Proteome of activated mouse splenic CD8+ T-cell blasts [1-257 of 4124]

Splenic CD8+ T cells from C57BL/6 mice were activated with anti-CD3/CD28 antibodies for six days and lysed whole. These cytotoxic T-cell blasts are the parental reference for the vesicles they release.

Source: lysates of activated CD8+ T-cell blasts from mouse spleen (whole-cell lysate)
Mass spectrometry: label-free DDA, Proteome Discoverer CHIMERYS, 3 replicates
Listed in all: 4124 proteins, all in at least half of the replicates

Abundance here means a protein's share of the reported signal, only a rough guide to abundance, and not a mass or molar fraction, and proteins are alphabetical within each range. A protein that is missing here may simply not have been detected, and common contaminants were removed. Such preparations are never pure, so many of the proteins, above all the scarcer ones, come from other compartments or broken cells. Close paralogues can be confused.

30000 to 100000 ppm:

| gene name | protein | usual location |
| --- | --- | --- |
| Actb | Actin, cytoplasmic 1 | cytoplasm and cytoskeleton |

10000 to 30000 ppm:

| gene | name | usual location |
| --- | --- | --- |
| Cltc | Clathrin heavy chain 1 | cytoplasmic vesicle membrane and membrane |
| Eef1a1 | Elongation factor 1-alpha 1 | cytoplasm and nucleus |
| Eno1 | Alpha-enolase | cytoplasm and cell membrane |
| H2bc9 | Histone H2B type 1-H | nucleus and chromosome |
| H3c1 | Histone H3.1 | nucleus and chromosome |
| H4c1 | Histone H4 | nucleus and chromosome |
| Hist1h2af | Histone H2A type 1-F | nucleus and chromosome |
| Hsp90ab1 | Heat shock protein HSP 90-beta | cytoplasm and melanosome |
| Hspa8 | Heat shock cognate 71 kDa protein | cytoplasm and melanosome |
| Vim | Vimentin | cytoplasm and cytoskeleton |

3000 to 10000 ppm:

| gene | description | usual location |
| --- | --- | --- |
| Aldoa | Fructose-bisphosphate aldolase A | cytoplasm and myofibril |
| Anxa6 | Annexin A6 | cytoplasm and melanosome |
| Cfl1 | Cofilin-1 | nucleus and cytoplasm |
| Coro1a | Coronin-1A | cytoplasm and cytoskeleton |
| Eef2 | Elongation factor 2 | cytoplasm and nucleus |
| Eif3a | Eukaryotic translation initiation factor 3 subunit A | cytoplasm and cytoskeleton |
| Eif4a1 | Eukaryotic initiation factor 4A-I | cytoplasm and perinuclear region |
| Flna | Filamin-A | cytoplasm and cell cortex |
| Gapdh | Glyceraldehyde-3-phosphate dehydrogenase | cytoplasm and cytosol |
| Gzmb | Granzyme B(G,H) | secreted and cytolytic granule |
| H1-2 | Histone H1.2 | nucleus and chromosome |
| Hnrnpa2b1 | Heterogeneous nuclear ribonucleoproteins A2/B1 | nucleus and nucleoplasm |
| Hsp90aa1 | Heat shock protein HSP 90-alpha | nucleus and cytoplasm |
| Hspd1 | 60 kDa heat shock protein, mitochondrial | mitochondrion |
| Lcp1 | Plastin-2 | cytoplasm and cytoskeleton |
| Ldha | L-lactate dehydrogenase A chain | cytoplasm |
| Myh9 | Myosin-9 | cytoplasm and cytoskeleton |
| Ncl | Nucleolin | nucleus and nucleolus |
| Npm1 | Nucleophosmin | nucleus and nucleolus |
| Pak2 | Serine/threonine-protein kinase PAK 2 | cytoplasm and nucleus |
| Pfn1 | Profilin-1 | cytoplasm and cytoskeleton |
| Pgk1 | Phosphoglycerate kinase 1 | cytoplasm and cytosol |
| Pkm | Pyruvate kinase PKM | cytoplasm and nucleus |
| Ppia | Peptidyl-prolyl cis-trans isomerase A | cytoplasm and secreted |
| Rps3 | Small ribosomal subunit protein uS3 | cytoplasm and nucleus |
| Rps9 | Small ribosomal subunit protein uS4 | cytoplasm and nucleus |
| Slc25a5 | ADP/ATP translocase 2 | mitochondrion and membrane |
| Tkt | Transketolase |  |
| Tuba1c | Tubulin alpha-1C chain | cytoplasm and cytoskeleton |
| Tubb5 | Tubulin beta-5 chain | cytoplasm and cytoskeleton |
| Ywhae | 14-3-3 protein epsilon | nucleus and cytoplasm |

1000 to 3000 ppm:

| gene | protein | usual location |
| --- | --- | --- |
| Actn4 | Alpha-actinin-4 | nucleus and cytoplasm |
| Actr3 | Actin-related protein 3 | cytoplasm and cytoskeleton |
| Ahcy | Adenosylhomocysteinase | cytoplasm and melanosome |
| Anxa2 | Annexin A2 | secreted and extracellular space |
| Arhgdia | Rho GDP-dissociation inhibitor 1 | cytoplasm |
| Arhgdib | Rho GDP-dissociation inhibitor 2 | cytoplasm and cytosol |
| Arpc2 | Actin-related protein 2/3 complex subunit 2 | cytoplasm and cytoskeleton |
| Atic | Bifunctional purine biosynthesis protein ATIC | cytoplasm and cytosol |
| Atp5f1a | ATP synthase F(1) complex subunit alpha, mitochondrial | mitochondrion and cell membrane |
| Atp5f1b | ATP synthase F(1) complex catalytic subunit beta, mitochondrial | mitochondrion |
| Cad | Multifunctional protein CAD | cytoplasm and nucleus |
| Calr | Calreticulin | endoplasmic reticulum and cytoplasm |
| Canx | Calnexin | endoplasmic reticulum and mitochondrion |
| Cap1 | Adenylyl cyclase-associated protein 1 | cell membrane |
| Cct2 | T-complex protein 1 subunit beta | cytoplasm |
| Cct3 | T-complex protein 1 subunit gamma | cytoplasm |
| Cct4 | T-complex protein 1 subunit delta | cytoplasm and melanosome |
| Cct5 | T-complex protein 1 subunit epsilon | cytoplasm and cytoskeleton |
| Cct6a | T-complex protein 1 subunit zeta | cytoplasm |
| Cct7 | T-complex protein 1 subunit eta | cytoplasm |
| Cct8 | T-complex protein 1 subunit theta | cytoplasm and cytoskeleton |
| Clic1 | Chloride intracellular channel protein 1 | nucleus and cytoplasm |
| Ddx21 | Nucleolar RNA helicase 2 | nucleus and nucleolus |
| Ddx39a | ATP-dependent RNA helicase DDX39A | nucleus and cytoplasm |
| Ddx3x | ATP-dependent RNA helicase DDX3X | cell membrane and nucleus |
| Ddx5 | Probable ATP-dependent RNA helicase DDX5 | nucleus and nucleolus |
| Eef1d | Elongation factor 1-delta | nucleus |
| Eef1g | Elongation factor 1-gamma |  |
| Eif5a | Eukaryotic translation initiation factor 5A-1 | cytoplasm and nucleus |
| Eprs1 | Bifunctional glutamate/proline--tRNA ligase | cytoplasm and cytosol |
| Erap1 | Endoplasmic reticulum aminopeptidase 1 | endoplasmic reticulum |
| Fasn | Fatty acid synthase | cytoplasm and melanosome |
| Gdi2 | Rab GDP dissociation inhibitor beta | cytoplasm and membrane |
| Gimap4 | GTPase IMAP family member 4 | cytoplasm and cytosol |
| Got2 | Aspartate aminotransferase, mitochondrial | mitochondrion and cell membrane |
| Gpd2 | Glycerol-3-phosphate dehydrogenase, mitochondrial | mitochondrion |
| Gpi | Glucose-6-phosphate isomerase | cytoplasm and secreted |
| H1-5 | Histone H1.5 | nucleus and chromosome |
| Hmgb2 | High mobility group protein B2 | nucleus and chromosome |
| Hnrnpa1 | Heterogeneous nuclear ribonucleoprotein A1 | nucleus and cytoplasm |
| Hnrnpa3 | Heterogeneous nuclear ribonucleoprotein A3 | nucleus |
| Hnrnpd | Heterogeneous nuclear ribonucleoprotein D0 | nucleus and cytoplasm |
| Hnrnpk | Heterogeneous nuclear ribonucleoprotein K | cytoplasm and nucleus |
| Hnrnpm | Heterogeneous nuclear ribonucleoprotein M | nucleus |
| Hnrnpu | Heterogeneous nuclear ribonucleoprotein U | nucleus and chromosome |
| Hsp90b1 | Endoplasmin | endoplasmic reticulum and sarcoplasmic reticulum lumen |
| Hspa4 | Heat shock 70 kDa protein 4 | cytoplasm |
| Hspa5 | Endoplasmic reticulum chaperone BiP | endoplasmic reticulum and melanosome |
| Hspa9 | Stress-70 protein, mitochondrial | mitochondrion and nucleus |
| Iqgap1 | Ras GTPase-activating-like protein IQGAP1 | cell membrane and nucleus |
| Kpnb1 | Importin subunit beta-1 | cytoplasm and nucleus |
| Lgals1 | Galectin-1 | secreted and extracellular space |
| Lmnb1 | Lamin-B1 | nucleus |
| Mcm3 | DNA replication licensing factor MCM3 | nucleus and chromosome |
| Mcm5 | DNA replication licensing factor MCM5 | nucleus and chromosome |
| Mcm6 | DNA replication licensing factor MCM6 | nucleus and chromosome |
| Mcm7 | DNA replication licensing factor MCM7 | nucleus and chromosome |
| Mdh2 | Malate dehydrogenase, mitochondrial | mitochondrion |
| Msn | Moesin | cell membrane and cytoplasm |
| Mybbp1a | Myb-binding protein 1A | nucleus and nucleolus |
| Ndst1 | Bifunctional heparan sulfate N-deacetylase/N-sulfotransferase 1 | Golgi |
| Nme1 | Nucleoside diphosphate kinase A | cytoplasm and nucleus |
| Nme2 | Nucleoside diphosphate kinase B | cytoplasm and cell projection |
| Pa2g4 | Proliferation-associated protein 2G4 | cytoplasm and nucleus |
| Pabpc1 | Polyadenylate-binding protein 1 | cytoplasm and stress granule |
| Pcna | Proliferating cell nuclear antigen | nucleus |
| Pdia3 | Protein disulfide-isomerase A3 | endoplasmic reticulum and melanosome |
| Pfkp | ATP-dependent 6-phosphofructokinase, platelet type | cytoplasm |
| Pgam1 | Phosphoglycerate mutase 1 |  |
| Phgdh | D-3-phosphoglycerate dehydrogenase |  |
| Prdx1 | Peroxiredoxin-1 | cytoplasm |
| Psat1 | Phosphoserine aminotransferase |  |
| Ptprc | Receptor-type tyrosine-protein phosphatase C | cell membrane and membrane raft |
| Pygl | Glycogen phosphorylase, liver form | cytoplasm and cytosol |
| Rack1 | Small ribosomal subunit protein RACK1 | cell membrane and cytoplasm |
| Ran | GTP-binding nuclear protein Ran | nucleus and cytoplasm |
| Rpl10 | Large ribosomal subunit protein uL16 | cytoplasm |
| Rpl10a | Large ribosomal subunit protein uL1 | cytoplasm |
| Rpl11 | Large ribosomal subunit protein uL5 | nucleus and nucleolus |
| Rpl12 | Large ribosomal subunit protein uL11 | cytoplasm |
| Rpl13 | Large ribosomal subunit protein eL13 | cytoplasm |
| Rpl13a | Large ribosomal subunit protein uL13 | cytoplasm |
| Rpl14 | Large ribosomal subunit protein eL14 | cytoplasm |
| Rpl18 | Large ribosomal subunit protein eL18 | cytoplasm and cytosol |
| Rpl18a | Large ribosomal subunit protein eL20 | cytoplasm |
| Rpl23a | Large ribosomal subunit protein uL23 | cytoplasm and nucleus |
| Rpl26 | Large ribosomal subunit protein uL24 | cytoplasm |
| Rpl27 | Large ribosomal subunit protein eL27 | cytoplasm and cytosol |
| Rpl3 | Large ribosomal subunit protein uL3 | nucleus and nucleolus |
| Rpl4 | Large ribosomal subunit protein uL4 | cytoplasm |
| Rpl5 | Large ribosomal subunit protein uL18 | cytoplasm and nucleus |
| Rpl6 | Large ribosomal subunit protein eL6 | cytoplasm and cytosol |
| Rpl7 | Large ribosomal subunit protein uL30 | cytoplasm |
| Rpl7a | Large ribosomal subunit protein eL8 | cytoplasm |
| Rpl8 | Large ribosomal subunit protein uL2 | cytoplasm |
| Rpl9 | Large ribosomal subunit protein uL6 | cytoplasm |
| Rplp0 | Large ribosomal subunit protein uL10 | nucleus and cytoplasm |
| Rps10 | Small ribosomal subunit protein eS10 | cytoplasm and nucleus |
| Rps11 | Small ribosomal subunit protein uS17 | cytoplasm and nucleus |
| Rps13 | Small ribosomal subunit protein uS15 | cytoplasm and nucleus |
| Rps15a | Small ribosomal subunit protein uS8 | cytoplasm and nucleus |
| Rps16 | Small ribosomal subunit protein uS9 | cytoplasm and nucleus |
| Rps18 | Small ribosomal subunit protein uS13 | cytoplasm |
| Rps19 | Small ribosomal subunit protein eS19 | cytoplasm and nucleus |
| Rps2 | Small ribosomal subunit protein uS5 | cytoplasm and nucleus |
| Rps27a | Ubiquitin-ribosomal protein eS31 fusion protein | cytoplasm and nucleus |
| Rps3a | Small ribosomal subunit protein eS1 | cytoplasm and nucleus |
| Rps4x | Small ribosomal subunit protein eS4 | cytoplasm and nucleus |
| Rps5 | Small ribosomal subunit protein uS7 | cytoplasm and nucleus |
| Rps7 | Small ribosomal subunit protein eS7 | cytoplasm and cytoskeleton |
| Rps8 | Small ribosomal subunit protein eS8 | cytoplasm and membrane |
| Rpsa | Small ribosomal subunit protein uS2 | cell membrane and cytoplasm |
| Rtn3 | Reticulon-3 | endoplasmic reticulum and Golgi |
| Set | Protein SET | cytoplasm and cytosol |
| Sh3gl1 | Endophilin-A2 | cytoplasm and early endosome membrane |
| Shmt2 | Serine hydroxymethyltransferase, mitochondrial | mitochondrion and cytoplasm |
| Snd1 | Staphylococcal nuclease domain-containing protein 1 | cytoplasm and nucleus |
| Syncrip | Heterogeneous nuclear ribonucleoprotein Q | nucleus and nucleoplasm |
| Tcp1 | T-complex protein 1 subunit alpha | cytoplasm and cytosol |
| Thy1 | Thy-1 membrane glycoprotein | cell membrane |
| Tln1 | Talin-1 | cell projection and ruffle membrane |
| Top2a | DNA topoisomerase 2-alpha | cytoplasm and nucleus |
| Tpi1 | Triosephosphate isomerase | cytoplasm |
| Tpm3 | Tropomyosin alpha-3 chain | cytoplasm and cytoskeleton |
| Uba1 | Ubiquitin-like modifier-activating enzyme 1 | cytoplasm and mitochondrion |
| Vcp | Transitional endoplasmic reticulum ATPase | cytoplasm and cytosol |
| Ywhaz | 14-3-3 protein zeta/delta | cytoplasm and melanosome |

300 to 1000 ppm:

| gene | protein | usual location |
| --- | --- | --- |
| Acly | ATP-citrate synthase | cytoplasm and cytosol |
| Aco2 | Aconitate hydratase, mitochondrial | mitochondrion |
| Actr2 | Actin-related protein 2 | cytoplasm and cytoskeleton |
| Akr1b1 | Aldo-keto reductase family 1 member B1 | cytoplasm |
| Arpc1b | Actin-related protein 2/3 complex subunit 1B | cytoplasm and cytoskeleton |
| Arpc4 | Actin-related protein 2/3 complex subunit 4 | cytoplasm and cytoskeleton |
| Atp1a1 | Sodium/potassium-transporting ATPase subunit alpha-1 | cell membrane and basolateral cell membrane |
| Capzb | F-actin-capping protein subunit beta | cytoplasm and cytoskeleton |
| Cndp2 | Cytosolic non-specific dipeptidase | cytoplasm |
| Dars1 | Aspartate--tRNA ligase, cytoplasmic | cytoplasm |
| Dhx9 | ATP-dependent RNA helicase A | nucleus and nucleoplasm |
| Dnmt1 | DNA (cytosine-5)-methyltransferase 1 | nucleus and cytoplasm |
| Dpysl2 | Dihydropyrimidinase-related protein 2 | cytoplasm and cytosol |
| Dync1h1 | Cytoplasmic dynein 1 heavy chain 1 | cytoplasm and cytoskeleton |
| Eif2s1 | Eukaryotic translation initiation factor 2 subunit 1 | cytoplasm and stress granule |
| Eif2s3x | Eukaryotic translation initiation factor 2 subunit 3, X-linked | cytoplasm and cytosol |
| Eif3b | Eukaryotic translation initiation factor 3 subunit B | cytoplasm and stress granule |
| Eif3c | Eukaryotic translation initiation factor 3 subunit C | cytoplasm |
| Eif3l | Eukaryotic translation initiation factor 3 subunit L | cytoplasm |
| Esyt1 | Extended synaptotagmin-1 | endoplasmic reticulum and cell membrane |
| Ezr | Ezrin | apical cell membrane and cell projection |
| Fbl | rRNA 2'-O-methyltransferase fibrillarin | nucleus and nucleolus |
| Fermt3 | Fermitin family homolog 3 | cell projection and podosome |
| Gars1 | Glycine--tRNA ligase | cytoplasm and mitochondrion |
| Gart | Trifunctional purine biosynthetic protein adenosine-3 |  |
| H1-1 | Histone H1.1 | nucleus and chromosome |
| H1-4 | Histone H1.4 | nucleus and chromosome |
| Hmgb1 | High mobility group protein B1 | nucleus and cytoplasm |
| Hnrnpab | Heterogeneous nuclear ribonucleoprotein A/B | nucleus and cytoplasm |
| Hnrnpc | Heterogeneous nuclear ribonucleoproteins C1/C2 | nucleus |
| Hnrnpf | Heterogeneous nuclear ribonucleoprotein F | nucleus and nucleoplasm |
| Hnrnph1 | Heterogeneous nuclear ribonucleoprotein H | nucleus and nucleoplasm |
| Hnrnpl | Heterogeneous nuclear ribonucleoprotein L | nucleus and nucleoplasm |
| Hprt1 | Hypoxanthine-guanine phosphoribosyltransferase | cytoplasm |
| Impdh2 | Inosine-5'-monophosphate dehydrogenase 2 | cytoplasm and nucleus |
| Ipo5 | Importin-5 | cytoplasm and nucleus |
| Itgal | Integrin alpha-L | cell membrane |
| Itgb2 | Integrin beta-2 | cell membrane and membrane raft |
| Macroh2a1 | Core histone macro-H2A.1 | nucleus and chromosome |
| Mcm2 | DNA replication licensing factor MCM2 | nucleus and chromosome |
| Mcm4 | DNA replication licensing factor MCM4 | nucleus and chromosome |
| Mki67 | Proliferation marker protein Ki-67 | chromosome and nucleus |
| Mthfd1 | C-1-tetrahydrofolate synthase, cytoplasmic | cytoplasm |
| Myl6 | Myosin light polypeptide 6 |  |
| Myo1g | Unconventional myosin-Ig | cell membrane and cell projection |
| Nars1 | Asparagine--tRNA ligase, cytoplasmic | cytoplasm |
| Nop56 | Nucleolar protein 56 | nucleus and nucleolus |
| P4hb | Protein disulfide-isomerase | endoplasmic reticulum and melanosome |
| Park7 | Parkinson disease protein 7 homolog | cell membrane and cytoplasm |
| Pcbp2 | Poly(rC)-binding protein 2 | nucleus and cytoplasm |
| Plec | Plectin | cytoplasm and cytoskeleton |
| Ppp2r1a | Serine/threonine-protein phosphatase 2A 65 kDa regulatory subunit A alpha isoform | cytoplasm and nucleus |
| Prpf8 | Pre-mRNA-processing-splicing factor 8 | nucleus |
| Psma1 | Proteasome subunit alpha type-1 | cytoplasm and nucleus |
| Psme1 | Proteasome activator complex subunit 1 |  |
| Ptbp1 | Polypyrimidine tract-binding protein 1 | nucleus |
| Rpl15 | Large ribosomal subunit protein eL15 | cytoplasm |
| Rpl17 | Large ribosomal subunit protein uL22 | cytoplasm |
| Rpl21 | Large ribosomal subunit protein eL21 | cytoplasm and cytosol |
| Rpl22 | Large ribosomal subunit protein eL22 | cytoplasm |
| Rpl23 | Large ribosomal subunit protein uL14 | cytoplasm |
| Rpl24 | Large ribosomal subunit protein eL24 | cytoplasm |
| Rplp2 | Large ribosomal subunit protein P2 |  |
| Rpn1 | Dolichyl-diphosphooligosaccharide--protein glycosyltransferase subunit 1 | endoplasmic reticulum |
| Rps12 | Small ribosomal subunit protein eS12 | nucleus and nucleolus |
| Rps14 | Small ribosomal subunit protein uS11 | cytoplasm and nucleus |
| Rps17 | Small ribosomal subunit protein eS17 | cytoplasm and nucleus |
| Rps20 | Small ribosomal subunit protein uS10 | cytoplasm |
| Rps23 | Small ribosomal subunit protein uS12 | cytoplasm and cytosol |
| Rps25 | Small ribosomal subunit protein eS25 | cytoplasm |
| Rps6 | Small ribosomal subunit protein eS6 | cytoplasm and nucleus |
| Samhd1 | Deoxynucleoside triphosphate triphosphohydrolase SAMHD1 | nucleus and chromosome |
| Satb1 | DNA-binding protein SATB1 | nucleus and pml body |
| Serbp1 | SERPINE1 mRNA-binding protein 1 | cytoplasm and nucleus |
| Sf3b3 | Splicing factor 3B subunit 3 | nucleus |
| Sfpq | Splicing factor, proline- and glutamine-rich | nucleus and cytoplasm |
| Slc3a2 | Amino acid transporter heavy chain SLC3A2 | apical cell membrane and cell membrane |
| Snrnp200 | U5 small nuclear ribonucleoprotein 200 kDa helicase | nucleus |
| Ssb | Lupus La protein homolog | nucleus |
| Stat1 | Signal transducer and activator of transcription 1 | cytoplasm and nucleus |
| Stip1 | Stress-induced-phosphoprotein 1 | cytoplasm and nucleus |
| Sub1 | Activated RNA polymerase II transcriptional coactivator p15 | nucleus |
| Tagln2 | Transgelin-2 |  |
| Tfrc | Transferrin receptor protein 1 | cell membrane and melanosome |
| Top2b | DNA topoisomerase 2-beta | nucleus and nucleolus |
| Vars1 | Valine--tRNA ligase |  |
| Vdac1 | Non-selective voltage-gated ion channel VDAC1 | mitochondrion and cell membrane |
| Wdr1 | WD repeat-containing protein 1 | cytoplasm and cytoskeleton |

Actin, histones, translation elongation factors, chaperones and glycolytic enzymes rank highest, as expected for proliferating lymphoblasts. Granzyme B is among the more abundant proteins, in keeping with the cytotoxic programme of activated CD8+ T cells.